ppid – Peptidylprolyl isomerase D (cyclophilin D) in Xenopus tropicalis

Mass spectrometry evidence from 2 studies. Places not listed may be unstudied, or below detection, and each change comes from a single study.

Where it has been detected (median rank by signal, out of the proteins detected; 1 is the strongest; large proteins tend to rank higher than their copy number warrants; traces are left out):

  embryo [rank 710 of 1900 (1 study)]
  toe tip with claw [rank 1100 of 2100 (1 study)]
  toe tip [rank 1100 of 2300 (1 study)]
  back skin [rank 1300 of 2100 (1 study)]